pygl.L Alpha-1,4 glucan phosphorylase in Xenopus laevis

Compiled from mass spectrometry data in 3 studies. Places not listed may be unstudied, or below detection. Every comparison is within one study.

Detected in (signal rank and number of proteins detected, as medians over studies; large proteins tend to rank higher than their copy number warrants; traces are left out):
* D11 blastomere [#110 of 430 (1 study)]
* animal cap blastomeres [#170 of 740 (1 study)]
* oocytes [#500 of 5100 (1 study)]

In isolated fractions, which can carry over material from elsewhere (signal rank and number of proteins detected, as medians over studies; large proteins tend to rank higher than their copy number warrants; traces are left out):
* D11 blastomere, aspirated subcellular portion [#310 of 1200 (1 study)]

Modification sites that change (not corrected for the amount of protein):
* T6 phosphorylation (A0A974C865): Gwl depletion vs control antibody, 4 h after germinal vesicle breakdown — progesterone-matured Xenopus laevis oocytes injected with HA-TRIM21 mRNA — 9× higher (n=5)